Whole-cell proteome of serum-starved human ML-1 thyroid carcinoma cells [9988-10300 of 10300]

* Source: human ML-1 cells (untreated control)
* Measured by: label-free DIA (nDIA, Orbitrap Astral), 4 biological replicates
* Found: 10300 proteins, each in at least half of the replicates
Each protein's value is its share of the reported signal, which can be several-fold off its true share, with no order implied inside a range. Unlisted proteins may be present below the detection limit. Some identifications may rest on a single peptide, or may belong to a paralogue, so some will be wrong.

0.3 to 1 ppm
{"gene": "ABCA5", "protein": "Cholesterol transporter ABCA5"}
{"gene": "ABHD17C", "protein": "Alpha/beta hydrolase domain-containing protein 17C"}
{"gene": "ABHD3", "protein": "Phospholipase ABHD3"}
{"gene": "ACCS", "protein": "1-aminocyclopropane-1-carboxylate synthase-like protein 1"}
{"gene": "ACP3", "protein": "Prostatic acid phosphatase"}
{"gene": "ADAMTS13", "protein": "A disintegrin and metalloproteinase with thrombospondin motifs 13"}
{"gene": "AJM1", "protein": "Apical junction component 1 homolog"}
{"gene": "AMN1", "protein": "Protein AMN1 homolog"}
{"gene": "ANGEL1", "protein": "Protein angel homolog 1"}
{"gene": "ANGPTL3", "protein": "Angiopoietin-related protein 3"}
{"gene": "ANKRD35", "protein": "Ankyrin repeat domain-containing protein 35"}
{"gene": "APOL6", "protein": "Apolipoprotein L6"}
{"gene": "AR", "protein": "Androgen receptor"}
{"gene": "ARHGEF3", "protein": "Rho guanine nucleotide exchange factor 3"}
{"gene": "ASB15", "protein": "Ankyrin repeat and SOCS box protein 15"}
{"gene": "ATXN7L2", "protein": "Ataxin-7-like protein 2"}
{"gene": "B3GALT5", "protein": "Beta-1,3-galactosyltransferase 5"}
{"gene": "BAIAP3", "protein": "BAI1-associated protein 3"}
{"gene": "BHMT", "protein": "Betaine--homocysteine S-methyltransferase 1"}
{"gene": "BTBD7", "protein": "BTB/POZ domain-containing protein 7"}
{"gene": "C14orf93", "protein": "Uncharacterized protein C14orf93"}
{"gene": "C22orf39", "protein": "Synaptic plasticity regulator PANTS"}
{"gene": "C3orf49", "protein": "Putative uncharacterized protein C3orf49"}
{"gene": "C4B", "protein": "Complement C4-B"}
{"gene": "CAMK2N1", "protein": "Calcium/calmodulin-dependent protein kinase II inhibitor 1"}
{"gene": "CAMP", "protein": "Cathelicidin antimicrobial peptide"}
{"gene": "CBFA2T2", "protein": "Protein CBFA2T2"}
{"gene": "CCDC106", "protein": "Coiled-coil domain-containing protein 106"}
{"gene": "CCN3", "protein": "CCN family member 3"}
{"gene": "CCSAP", "protein": "Centriole, cilia and spindle-associated protein"}
{"gene": "CD164", "protein": "Sialomucin core protein 24"}
{"gene": "CDC14A", "protein": "Dual specificity protein phosphatase CDC14A"}
{"gene": "CDK20", "protein": "Cyclin-dependent kinase 20"}
{"gene": "CERS4", "protein": "Ceramide synthase 4"}
{"gene": "CITED4", "protein": "Cbp/p300-interacting transactivator 4"}
{"gene": "CLEC11A", "protein": "C-type lectin domain family 11 member A"}
{"gene": "CLEC18B/CLEC18C", "protein": "C-type lectin domain family 18 member B"}
{"gene": "CMTM8", "protein": "CKLF-like MARVEL transmembrane domain-containing protein 8"}
{"gene": "COL10A1", "protein": "Collagen alpha-1(X) chain"}
{"gene": "COL15A1", "protein": "Collagen alpha-1(XV) chain"}
{"gene": "COL27A1", "protein": "Collagen alpha-1(XXVII) chain"}
{"gene": "CPAP", "protein": "Centrosomal P4.1-associated protein"}
{"gene": "CSAD", "protein": "Cysteine sulfinic acid decarboxylase"}
{"gene": "CSRNP1", "protein": "Cysteine/serine-rich nuclear protein 1"}
{"gene": "CST4", "protein": "Cystatin-S"}
{"gene": "CTNND2", "protein": "Catenin delta-2"}
{"gene": "CXCR4", "protein": "C-X-C chemokine receptor type 4"}
{"gene": "DAZAP2", "protein": "DAZ-associated protein 2"}
{"gene": "DCAF12", "protein": "DDB1- and CUL4-associated factor 12"}
{"gene": "DDIT3", "protein": "DNA damage-inducible transcript 3 protein"}
{"gene": "DNAAF3", "protein": "Dynein axonemal assembly factor 3"}
{"gene": "DOT1L", "protein": "Histone-lysine N-methyltransferase, H3 lysine-79 specific"}
{"gene": "DUOX2", "protein": "Dual oxidase 2"}
{"gene": "DUS4L", "protein": "tRNA-dihydrouridine(20a/20b) synthase [NAD(P)+]-like"}
{"gene": "DZIP1L", "protein": "Cilium assembly protein DZIP1L"}
{"gene": "EFCAB6", "protein": "EF-hand calcium-binding domain-containing protein 6"}
{"gene": "EID2", "protein": "EP300-interacting inhibitor of differentiation 2"}
{"gene": "ETV1", "protein": "ETS translocation variant 1"}
{"gene": "FAM174B", "protein": "Membrane protein FAM174B"}
{"gene": "FLVCR2", "protein": "Choline/ethanolamine transporter FLVCR2"}
{"gene": "FOXS1", "protein": "Forkhead box protein S1"}
{"gene": "FRS3", "protein": "Fibroblast growth factor receptor substrate 3"}
{"gene": "GJC1", "protein": "Gap junction gamma-1 protein"}
{"gene": "GLB1L", "protein": "Beta-galactosidase-1-like protein"}
{"gene": "GLYCTK", "protein": "Glycerate kinase"}
{"gene": "GPANK1", "protein": "G patch domain and ankyrin repeat-containing protein 1"}
{"gene": "GRHL1", "protein": "Grainyhead-like protein 1 homolog"}
{"gene": "GRIA1", "protein": "Glutamate receptor 1"}
{"gene": "GSTA5", "protein": "Glutathione S-transferase A5"}
{"gene": "HAPLN3", "protein": "Hyaluronan and proteoglycan link protein 3"}
{"gene": "HDAC11", "protein": "Histone deacetylase 11"}
{"gene": "HDX", "protein": "Highly divergent homeobox"}
{"gene": "HECTD2", "protein": "Probable E3 ubiquitin-protein ligase HECTD2"}
{"gene": "HIC1", "protein": "Hypermethylated in cancer 1 protein"}
{"gene": "HILPDA", "protein": "Hypoxia-inducible lipid droplet-associated protein"}
{"gene": "HIPK3", "protein": "Homeodomain-interacting protein kinase 3"}
{"gene": "HMSD", "protein": "Serpin-like protein HMSD"}
{"gene": "HOXA1", "protein": "Homeobox protein Hox-A1"}
{"gene": "HSD11B1L", "protein": "Hydroxysteroid 11-beta-dehydrogenase 1-like protein"}
{"gene": "IER5L", "protein": "Immediate early response gene 5-like protein"}
{"gene": "IFFO1", "protein": "Non-homologous end joining factor IFFO1"}
{"gene": "INO80D", "protein": "INO80 complex subunit D"}
{"gene": "INSIG2", "protein": "Insulin-induced gene 2 protein"}
{"gene": "INVS", "protein": "Inversin"}
{"gene": "IRAK3", "protein": "Interleukin-1 receptor-associated kinase 3"}
{"gene": "IRX5", "protein": "Iroquois-class homeodomain protein IRX-5"}
{"gene": "ITGAD", "protein": "Integrin alpha-D"}
{"gene": "KCTD13", "protein": "BTB/POZ domain-containing adapter for CUL3-mediated RhoA degradation protein 1"}
{"gene": "KIAA1958", "protein": "Uncharacterized protein KIAA1958"}
{"gene": "KIF27", "protein": "Kinesin-like protein KIF27"}
{"gene": "KIZ", "protein": "Centrosomal protein kizuna"}
{"gene": "KLF3", "protein": "Krueppel-like factor 3"}
{"gene": "KLF9", "protein": "Krueppel-like factor 9"}
{"gene": "KLHL17", "protein": "Kelch-like protein 17"}
{"gene": "KLHL2", "protein": "Kelch-like protein 2"}
{"gene": "KLHL3", "protein": "Kelch-like protein 3"}
{"gene": "KRT84", "protein": "Keratin, type II cuticular Hb4"}
{"gene": "LARGE1", "protein": "Xylosyl- and glucuronyltransferase LARGE1"}
{"gene": "MAGEH1", "protein": "Melanoma-associated antigen H1"}
{"gene": "MAP3K8", "protein": "Mitogen-activated protein kinase kinase kinase 8"}
{"gene": "MAST1", "protein": "Microtubule-associated serine/threonine-protein kinase 1"}
{"gene": "MAT1A", "protein": "S-adenosylmethionine synthase isoform type-1"}
{"gene": "MBD6", "protein": "Methyl-CpG-binding domain protein 6"}
{"gene": "MBOAT1", "protein": "Membrane-bound glycerophospholipid O-acyltransferase 1"}
{"gene": "MDGA1", "protein": "MAM domain-containing glycosylphosphatidylinositol anchor protein 1"}
{"gene": "MEF2A", "protein": "Myocyte-specific enhancer factor 2A"}
{"gene": "MFSD2A", "protein": "Sodium-dependent lysophosphatidylcholine symporter 1"}
{"gene": "MID2", "protein": "Probable E3 ubiquitin-protein ligase MID2"}
{"gene": "MIPOL1", "protein": "Mirror-image polydactyly gene 1 protein"}
{"gene": "MKS1", "protein": "Tectonic-like complex member MKS1"}
{"gene": "MLLT10", "protein": "Protein AF-10"}
{"gene": "MMP9", "protein": "Matrix metalloproteinase-9"}
{"gene": "MPHOSPH9", "protein": "M-phase phosphoprotein 9"}
{"gene": "MT1E", "protein": "Metallothionein-1E"}
{"gene": "MT1X", "protein": "Metallothionein-1X"}
{"gene": "MTHFD2L", "protein": "Bifunctional methylenetetrahydrofolate dehydrogenase/cyclohydrolase 2, mitochondrial"}
{"gene": "MYOM1", "protein": "Myomesin-1"}
{"gene": "NEK8", "protein": "Serine/threonine-protein kinase Nek8"}
{"gene": "NINJ2", "protein": "Ninjurin-2"}
{"gene": "NKX6-1", "protein": "Homeobox protein Nkx-6.1"}
{"gene": "NOG", "protein": "Noggin"}
{"gene": "NR1D1", "protein": "Nuclear receptor subfamily 1 group D member 1"}
{"gene": "NR1D2", "protein": "Nuclear receptor subfamily 1 group D member 2"}
{"gene": "NR4A3", "protein": "Nuclear receptor subfamily 4 group A member 3"}
{"gene": "ORAI1", "protein": "Calcium release-activated calcium channel protein 1"}
{"gene": "ORAI3", "protein": "Protein orai-3"}
{"gene": "PANX2", "protein": "Pannexin-2"}
{"gene": "PAPLN", "protein": "Papilin"}
{"gene": "PAQR4", "protein": "Progestin and adipoQ receptor family member 4"}
{"gene": "PCDH9", "protein": "Protocadherin-9"}
{"gene": "PCLO", "protein": "Protein piccolo"}
{"gene": "PDE6B", "protein": "Rod cGMP-specific 3',5'-cyclic phosphodiesterase subunit beta"}
{"gene": "PENK", "protein": "Proenkephalin-A"}
{"gene": "PER1", "protein": "Period circadian protein homolog 1"}
{"gene": "PID1", "protein": "PTB-containing, cubilin and LRP1-interacting protein"}
{"gene": "PIK3AP1", "protein": "Phosphoinositide 3-kinase adapter protein 1"}
{"gene": "PLEKHG4B", "protein": "Pleckstrin homology domain-containing family G member 4B"}
{"gene": "PLXNC1", "protein": "Plexin-C1"}
{"gene": "PM20D1", "protein": "N-fatty-acyl-amino acid synthase/hydrolase PM20D1"}
{"gene": "PPARD", "protein": "Peroxisome proliferator-activated receptor delta"}
{"gene": "PPP1R14A", "protein": "Protein phosphatase 1 regulatory subunit 14A"}
{"gene": "PPRC1", "protein": "Peroxisome proliferator-activated receptor gamma coactivator-related protein 1"}
{"gene": "PRDM1", "protein": "PR domain zinc finger protein 1"}
{"gene": "PRICKLE3", "protein": "Prickle planar cell polarity protein 3"}
{"gene": "PRODH", "protein": "Proline dehydrogenase 1, mitochondrial"}
{"gene": "PRPS1L1", "protein": "Ribose-phosphate pyrophosphokinase 3"}
{"gene": "PTP4A3", "protein": "Protein tyrosine phosphatase type IVA 3"}
{"gene": "PWP2", "protein": "Periodic tryptophan protein 2 homolog"}
{"gene": "RABL2B", "protein": "Rab-like protein 2B"}
{"gene": "RARA", "protein": "Retinoic acid receptor alpha"}
{"gene": "RBAK", "protein": "RB-associated KRAB zinc finger protein"}
{"gene": "RGS22", "protein": "Regulator of G-protein signaling 22"}
{"gene": "RNASE4", "protein": "Ribonuclease 4"}
{"gene": "RNF145", "protein": "RING finger protein 145"}
{"gene": "RNF19B", "protein": "E3 ubiquitin-protein ligase RNF19B"}
{"gene": "RPAIN", "protein": "RPA-interacting protein"}
{"gene": "SDS", "protein": "L-serine dehydratase/L-threonine deaminase"}
{"gene": "SHANK3", "protein": "SH3 and multiple ankyrin repeat domains protein 3"}
{"gene": "SHC4", "protein": "SHC-transforming protein 4"}
{"gene": "SIAH2", "protein": "E3 ubiquitin-protein ligase SIAH2"}
{"gene": "SKA2", "protein": "Spindle and kinetochore-associated protein 2"}
{"gene": "SKAP2", "protein": "Src kinase-associated phosphoprotein 2"}
{"gene": "SLC29A2", "protein": "Equilibrative nucleoside transporter 2"}
{"gene": "SLC39A9", "protein": "Zinc transporter ZIP9"}
{"gene": "SLF2", "protein": "SMC5-SMC6 complex localization factor protein 2"}
{"gene": "SNAI1", "protein": "Zinc finger protein SNAI1"}
{"gene": "SNAPC2", "protein": "snRNA-activating protein complex subunit 2"}
{"gene": "SNED1", "protein": "Sushi, nidogen and EGF-like domain-containing protein 1"}
{"gene": "SNRPG", "protein": "Small nuclear ribonucleoprotein G"}
{"gene": "SPATA13", "protein": "Spermatogenesis-associated protein 13"}
{"gene": "SPIN4", "protein": "Spindlin-4"}
{"gene": "SPSB3", "protein": "SPRY domain-containing SOCS box protein 3"}
{"gene": "STC2", "protein": "Stanniocalcin-2"}
{"gene": "STK36", "protein": "Serine/threonine-protein kinase 36"}
{"gene": "TBC1D32", "protein": "Protein broad-minded"}
{"gene": "TBRG1", "protein": "Transforming growth factor beta regulator 1"}
{"gene": "TCN2", "protein": "Transcobalamin-2"}
{"gene": "TEN1", "protein": "CST complex subunit TEN1"}
{"gene": "TET2", "protein": "Methylcytosine dioxygenase TET2"}
{"gene": "TLCD2", "protein": "TLC domain-containing protein 2"}
{"gene": "TLR4", "protein": "Toll-like receptor 4"}
{"gene": "TMC7", "protein": "Transmembrane channel-like protein 7"}
{"gene": "TMEM14B", "protein": "Transmembrane protein 14B"}
{"gene": "TMEM170A", "protein": "Transmembrane protein 170A"}
{"gene": "TMEM242", "protein": "Transmembrane protein 242"}
{"gene": "TNXB", "protein": "Tenascin-X"}
{"gene": "TRMT12", "protein": "tRNA wybutosine-synthesizing protein 2 homolog"}
{"gene": "TRMT2B", "protein": "tRNA (uracil-5-)-methyltransferase homolog B"}
{"gene": "TSPAN33", "protein": "Tetraspanin-33"}
{"gene": "TSPAN7", "protein": "Tetraspanin-7"}
{"gene": "TTC31", "protein": "Tetratricopeptide repeat protein 31"}
{"gene": "TTLL5", "protein": "Tubulin polyglutamylase TTLL5"}
{"gene": "UBXN2A", "protein": "UBX domain-containing protein 2A"}
{"gene": "USP27X", "protein": "Ubiquitin carboxyl-terminal hydrolase 27"}
{"gene": "VASH1", "protein": "Tubulinyl-Tyr carboxypeptidase 1"}
{"gene": "VCAM1", "protein": "Vascular cell adhesion protein 1"}
{"gene": "WSB1", "protein": "WD repeat and SOCS box-containing protein 1"}
{"gene": "ZBED4", "protein": "Zinc finger BED domain-containing protein 4"}
{"gene": "ZBTB8A", "protein": "Zinc finger and BTB domain-containing protein 8A"}
{"gene": "ZC3H12A", "protein": "Endoribonuclease ZC3H12A"}
{"gene": "ZCCHC14", "protein": "Zinc finger CCHC domain-containing protein 14"}
{"gene": "ZFAND3", "protein": "AN1-type zinc finger protein 3"}
{"gene": "ZFP3", "protein": "Zinc finger protein 3 homolog"}
{"gene": "ZFP62", "protein": "Zinc finger protein 62 homolog"}
{"gene": "ZNF124", "protein": "Zinc finger protein 124"}
{"gene": "ZNF160", "protein": "Zinc finger protein 160"}
{"gene": "ZNF184", "protein": "Zinc finger protein 184"}
{"gene": "ZNF239", "protein": "Zinc finger protein 239"}
{"gene": "ZNF275", "protein": "Zinc finger protein 275"}
{"gene": "ZNF335", "protein": "Zinc finger protein 335"}
{"gene": "ZNF354A", "protein": "Zinc finger protein 354A"}
{"gene": "ZNF395", "protein": "Zinc finger protein 395"}
{"gene": "ZNF430", "protein": "Zinc finger protein 430"}
{"gene": "ZNF470", "protein": "Zinc finger protein 470"}
{"gene": "ZNF490", "protein": "Zinc finger protein 490"}
{"gene": "ZNF555", "protein": "Zinc finger protein 555"}
{"gene": "ZNF566", "protein": "Zinc finger protein 566"}
{"gene": "ZNF573", "protein": "Zinc finger protein 573"}
{"gene": "ZNF607", "protein": "Zinc finger protein 607"}
{"gene": "ZNF616", "protein": "Zinc finger protein 616"}
{"gene": "ZNF639", "protein": "Zinc finger protein 639"}
{"gene": "ZNF699", "protein": "Zinc finger protein 699"}
{"gene": "ZNF709", "protein": "Zinc finger protein 709"}
{"gene": "ZNF732", "protein": "Zinc finger protein 732"}
{"gene": "ZNF746", "protein": "Zinc finger protein 746"}
{"gene": "ZNF761", "protein": "Zinc finger protein 761"}
{"gene": "ZNF780A", "protein": "Zinc finger protein 780A"}
{"gene": "ZNF814", "protein": "Zinc finger protein 814"}
{"gene": "ZNF845", "protein": "Zinc finger protein 845"}
{"gene": "ZNF85", "protein": "Zinc finger protein 85"}
{"gene": "ZNF888", "protein": "Zinc finger protein 888"}
{"gene": "ZNHIT1", "protein": "Zinc finger HIT domain-containing protein 1"}
{"gene": "ZRANB3", "protein": "DNA annealing helicase and endonuclease ZRANB3"}
{"gene": "ZSCAN31", "protein": "Zinc finger and SCAN domain-containing protein 31"}

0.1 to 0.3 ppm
{"symbol": "ACOT2", "description": "Acyl-coenzyme A thioesterase 2, mitochondrial"}
{"symbol": "AMY1B/AMY1C/AMY1A/…", "description": "Alpha-amylase 1B"}
{"symbol": "ARHGAP44", "description": "Rho GTPase-activating protein 44"}
{"symbol": "AZIN1", "description": "Antizyme inhibitor 1"}
{"symbol": "BHLHE40", "description": "Class E basic helix-loop-helix protein 40"}
{"symbol": "BRSK2", "description": "Serine/threonine-protein kinase BRSK2"}
{"symbol": "CCDC141", "description": "Coiled-coil domain-containing protein 141"}
{"symbol": "CCHCR1", "description": "Coiled-coil alpha-helical rod protein 1"}
{"symbol": "CPLANE2", "description": "Ciliogenesis and planar polarity effector 2"}
{"symbol": "DISP1", "description": "Protein dispatched homolog 1"}
{"symbol": "DUSP10", "description": "Dual specificity protein phosphatase 10"}
{"symbol": "EN1", "description": "Homeobox protein engrailed-1"}
{"symbol": "FANCC", "description": "Fanconi anemia group C protein"}
{"symbol": "FBXO34", "description": "F-box only protein 34"}
{"symbol": "FNIP2", "description": "Folliculin-interacting protein 2"}
{"symbol": "GRK3", "description": "G protein-coupled receptor kinase 3"}
{"symbol": "HEMK1", "description": "MTRF1L release factor glutamine methyltransferase"}
{"symbol": "HOXA5", "description": "Homeobox protein Hox-A5"}
{"symbol": "HOXC5", "description": "Homeobox protein Hox-C5"}
{"symbol": "HRNR", "description": "Hornerin"}
{"symbol": "JCHAIN", "description": "Immunoglobulin J chain"}
{"symbol": "LY6H", "description": "Lymphocyte antigen 6H"}
{"symbol": "LZTS3", "description": "Leucine zipper putative tumor suppressor 3"}
{"symbol": "MAMLD1", "description": "Mastermind-like domain-containing protein 1"}
{"symbol": "MATN3", "description": "Matrilin-3"}
{"symbol": "MYH7B", "description": "Myosin-7B"}
{"symbol": "MYZAP", "description": "Myocardial zonula adherens protein"}
{"symbol": "NAIF1", "description": "Nuclear apoptosis-inducing factor 1"}
{"symbol": "NAP1L2", "description": "Nucleosome assembly protein 1-like 2"}
{"symbol": "NPTX1", "description": "Neuronal pentraxin-1"}
{"symbol": "NYAP2", "description": "Neuronal tyrosine-phosphorylated phosphoinositide-3-kinase adapter 2"}
{"symbol": "OSGIN1", "description": "Oxidative stress-induced growth inhibitor 1"}
{"symbol": "PDE6C", "description": "Cone cGMP-specific 3',5'-cyclic phosphodiesterase subunit alpha'"}
{"symbol": "RAET1G", "description": "UL-16 binding protein 5"}
{"symbol": "RNF111", "description": "E3 ubiquitin-protein ligase Arkadia"}
{"symbol": "SEMA4D", "description": "Semaphorin-4D"}
{"symbol": "SLAIN1", "description": "SLAIN motif-containing protein 1"}
{"symbol": "SLC43A1", "description": "Large neutral amino acids transporter small subunit 3"}
{"symbol": "SLC45A1", "description": "Proton-associated sugar transporter A"}
{"symbol": "SLCO2A1", "description": "Solute carrier organic anion transporter family member 2A1"}
{"symbol": "SNRNP25", "description": "U11/U12 small nuclear ribonucleoprotein 25 kDa protein"}
{"symbol": "STOX2", "description": "Storkhead-box protein 2"}
{"symbol": "SYDE2", "description": "Rho GTPase-activating protein SYDE2"}
{"symbol": "TAF4B", "description": "Transcription initiation factor TFIID subunit 4B"}
{"symbol": "TBKBP1", "description": "TANK-binding kinase 1-binding protein 1"}
{"symbol": "TIE1", "description": "Tyrosine-protein kinase receptor Tie-1"}
{"symbol": "TLR6", "description": "Toll-like receptor 6"}
{"symbol": "TM4SF1", "description": "Transmembrane 4 L6 family member 1"}
{"symbol": "TNFAIP1", "description": "BTB/POZ domain-containing adapter for CUL3-mediated RhoA degradation protein 2"}
{"symbol": "TRIM35", "description": "E3 ubiquitin-protein ligase TRIM35"}
{"symbol": "ZBTB3", "description": "Zinc finger and BTB domain-containing protein 3"}
{"symbol": "ZNF273", "description": "Zinc finger protein 273"}
{"symbol": "ZNF274", "description": "Neurotrophin receptor-interacting factor homolog"}
{"symbol": "ZNF319", "description": "Zinc finger protein 319"}
{"symbol": "ZNF45", "description": "Zinc finger protein 45"}
{"symbol": "ZNF525", "description": "Zinc finger protein 525"}
{"symbol": "ZNF773", "description": "Zinc finger protein 773"}
{"symbol": "ZNF850", "description": "Zinc finger protein 850"}
{"symbol": "ZSWIM9", "description": "Uncharacterized protein ZSWIM9"}

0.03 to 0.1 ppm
{"gene": "C17orf100", "description": "Uncharacterized protein C17orf100"}
{"gene": "CHDH", "description": "Choline dehydrogenase, mitochondrial"}
{"gene": "CHL1", "description": "Neural cell adhesion molecule L1-like protein"}
{"gene": "COMP", "description": "Cartilage oligomeric matrix protein"}
{"gene": "ERMARD", "description": "Endoplasmic reticulum membrane-associated RNA degradation protein"}
{"gene": "FBXW7", "description": "F-box/WD repeat-containing protein 7"}
{"gene": "GOLGA6L2", "description": "Golgin subfamily A member 6-like protein 2"}
{"gene": "KCNH1", "description": "Voltage-gated delayed rectifier potassium channel KCNH1"}
{"gene": "LCA5", "description": "Lebercilin"}
{"gene": "PCDHA4", "description": "Protocadherin alpha-4"}
{"gene": "RMND5B", "description": "E3 ubiquitin-protein transferase RMND5B"}
{"gene": "TGFA", "description": "Protransforming growth factor alpha"}
{"gene": "TMEM9B", "description": "Transmembrane protein 9B"}
{"gene": "ZNF16", "description": "Zinc finger protein 16"}
{"gene": "ZNF302", "description": "Zinc finger protein 302"}
{"gene": "ZNF320", "description": "Zinc finger protein 320"}
{"gene": "ZNF552", "description": "Zinc finger protein 552"}
{"gene": "ZNF71", "description": "Endothelial zinc finger protein induced by tumor necrosis factor alpha"}
{"gene": "ZNF839", "description": "Zinc finger protein 839"}

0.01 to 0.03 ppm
{"gene": "ZNF701", "name": "Zinc finger protein 701"}